Dexamethasone effect on IL-1β-treated rat liver sinusoidal endothelial cells in 24 h culture

Liver sinusoidal endothelial cells from male Sprague Dawley rats were cultured on collagen in serum-free medium at low oxygen for 24 h with the pro-inflammatory cytokine interleukin-1β, either alone or together with the glucocorticoid dexamethasone. IL-1β signals through its receptor to activate NF-κB-driven inflammatory genes, whereas dexamethasone acts through the glucocorticoid receptor to repress many of them. These cells already produce IL-1β themselves in early culture, so added cytokine may have limited extra effect.

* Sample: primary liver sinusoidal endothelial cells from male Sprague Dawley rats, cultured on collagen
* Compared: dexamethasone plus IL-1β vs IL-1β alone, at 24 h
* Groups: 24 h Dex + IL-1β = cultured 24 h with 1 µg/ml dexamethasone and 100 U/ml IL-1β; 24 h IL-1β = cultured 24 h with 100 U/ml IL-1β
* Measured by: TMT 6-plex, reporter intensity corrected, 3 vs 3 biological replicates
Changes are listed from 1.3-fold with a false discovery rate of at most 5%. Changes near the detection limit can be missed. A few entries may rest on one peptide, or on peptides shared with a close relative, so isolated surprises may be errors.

Of 3005 proteins compared, 15 were higher and 19 lower in “24 h Dex + IL-1β” than in “24 h IL-1β”.

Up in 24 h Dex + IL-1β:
* Mt2 – Metallothionein-2	6.6-fold, 3/3 agree, q=0.0001
* Mt1 – Metallothionein-1	2.8-fold, 3/3 agree, q=0.0002
* Fabp4 – Fatty acid-binding protein, adipocyte	2.6-fold, 3/3 agree, q=0.0001
* Slc7a1 – High affinity cationic amino acid transporter 1	2.2-fold, 2/2 agree, q=0.02
* Ly6e – Lymphocyte antigen 6 family member E	2-fold, 3/3 agree, q=0.006
* Map1b – Microtubule-associated protein 1B	1.8-fold, 3/3 agree, q=0.0002
* Fabp5 – Fatty acid-binding protein 5	1.7-fold, 3/3 agree, q=0.002
* Thbd – Thrombomodulin	1.7-fold, 3/3 agree, q=0.02
* Slc7a2 – Cationic amino acid transporter 2	1.6-fold, 3/3 agree, q=0.02
* Ugp2 – UDP-glucose pyrophosphorylase 2	1.5-fold, 3/3 agree, q=0.0002
* Akap12 – A-kinase anchor protein 12	1.5-fold, 3/3 agree, q=0.002
* H6pd – Hexose-6-phosphate dehydrogenase (Glucose 1-dehydrogenase) (Predicted), isoform CRA_b	1.5-fold, 3/3 agree, q=0.0002
* Gpc4 – Glypican 4	1.4-fold, 3/3 agree, q=0.04
* LOC103691307 – Fatty acid-binding protein, epidermal pseudogene	1.4-fold, 3/3 agree, q=0.03
* Tagln3 – Transgelin-3	1.4-fold, 3/3 agree, q=0.007

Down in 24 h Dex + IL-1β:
* Cxcr4 – C-X-C chemokine receptor type 4	4.1-fold, 3/3 agree, q=0.0002
* Gbp2 – Guanylate-binding protein 2	2.6-fold, 3/3 agree, q=0.001
* Gbp5 – Guanylate-binding protein 5	2.3-fold, 3/3 agree, q=0.0001
* LOC685067 – Similar to guanylate-binding protein family, member 6	2.1-fold, 3/3 agree, q=0.0002
* Nos2 – Nitric oxide synthase, inducible	1.8-fold, 3/3 agree, q=0.006
* RGD1309362 – Interferon-gamma-inducible GTPase Ifgga1 protein	1.5-fold, 3/3 agree, q=0.004
* Cd44 – CD44 antigen	1.4-fold, 3/3 agree, q=0.02
* Tap1 – Antigen peptide transporter 1	1.4-fold, 3/3 agree, q=0.006
* Ptgs2 – Prostaglandin G/H synthase 2	1.4-fold, 3/3 agree, q=0.02
* Tapbp – TAP-binding protein	1.4-fold, 3/3 agree, q=0.007
* P16391 – RT1 class I histocompatibility antigen, AA alpha chain	1.4-fold, 3/3 agree, q=0.006
* Tap2 – Antigen peptide transporter 2	1.4-fold, 3/3 agree, q=0.002
* Cyp7b1 – 25-hydroxycholesterol 7-alpha-hydroxylase	1.4-fold, 3/3 agree, q=0.02
* Coro1a – Coronin-1A	1.4-fold, 3/3 agree, q=0.01
* MGC108823 – Interferon-gamma-inducible GTPase Ifgga3 protein	1.4-fold, 3/3 agree, q=0.006
* Gfpt2 – Glutamine--fructose-6-phosphate aminotransferase [isomerizing] 2	1.4-fold, 3/3 agree, q=0.002
* Hk2 – Hexokinase-2	1.3-fold, 3/3 agree, q=0.003
* Icam1 – Intercellular adhesion molecule 1	1.3-fold, 3/3 agree, q=0.003
* RT1-A1 – RT1 class I, A2	1.3-fold, 3/3 agree, q=0.001

Metallothioneins, FABP4 and FABP5 and the cationic amino acid transporters SLC7A1 and SLC7A2 increase with dexamethasone. Falling proteins cluster in interferon-type and inflammatory responses: guanylate-binding proteins, inducible nitric oxide synthase, COX-2, ICAM-1 and the TAP peptide transporter.